Peptidyl-prolyl cis-trans isomerase (Cyp1), Drosophila melanogaster

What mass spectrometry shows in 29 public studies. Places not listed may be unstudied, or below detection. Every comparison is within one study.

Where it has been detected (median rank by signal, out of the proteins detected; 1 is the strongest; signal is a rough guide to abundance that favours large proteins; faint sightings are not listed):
embryo — #10 of 1600 (1 study)
prepupa — #41 of 6900 (1 study)
preblastoderm embryo extract — #32 of 2500 (1 study)
head — #65 of 4600 (4 studies, 59 to 120)
S2R+ cells — #91 of 4200 (1 study)
S2 cells (Drosophila melanogaster with Cricket paralysis virus) — #44 of 750 (2 studies, 38 to 51)
S2 cells — #65 of 1400 (1 study)
whole body — #160 of 3100 (3 studies, 88 to 170)
testis — #220 of 5700 (1 study)
trachea — #110 of 700 (1 study)
midgut — #180 of 1400 (3 studies, 110 to 240)
flight muscle — #240 of 2200 (1 study)
larva — #370 of 5100 (2 studies, 97 to 630)
male accessory gland — #410 of 1500 (1 study)
female reproductive tract — #450 of 1700 (1 study)

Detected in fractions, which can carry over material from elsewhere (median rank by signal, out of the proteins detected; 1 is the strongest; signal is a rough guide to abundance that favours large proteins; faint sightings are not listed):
brain, mitochondria — #25 of 2000 (1 study)
L2-4 cells, cytoplasm — #53 of 3300 (1 study)
L2-4 cells, chromatin — #89 of 3400 (1 study)
L2-4 cells, membranes — #95 of 3900 (1 study)
L2-4 cells, soluble nuclear extract — #110 of 3800 (1 study)
Kc167 cells, nucleus — #160 of 3600 (1 study)
ovarian somatic cells, chromatin — #91 of 690 (1 study)
L2-4 cells, final pellet — #280 of 3300 (1 study)
embryo, nuclear matrix — #220 of 1300 (1 study)
S2 cells, lipid droplets — #1100 of 4100 (1 study)

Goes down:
Fl(2)d knockdown vs lacZ control knockdown, in Drosophila S2R+ cells: 1.5x (n=4)

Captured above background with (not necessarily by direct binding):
ER BirA*G3-ER vs cytosolic V5-TurboID labeling, in NeutrAvidin pull-downs of biotinylated proteins from fat body of Drosophila melanogaster larvae 6 h after wing imaginal disc ablation: 2.1x (n=3)
Myc::Ecd del34 pull-down vs mock, in anti-Myc immunoprecipitates from Drosophila melanogaster S2 cells: 6.3x (n=4)
dSTING-MiniTurbo pull-down vs EGFP control, in streptavidin pull-downs of biotinylated proteins from Drosophila S2 cells: 2x (n=6)

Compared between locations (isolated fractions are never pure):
jump muscle vs flight muscle, in Drosophila melanogaster: 1.6x higher (n=2)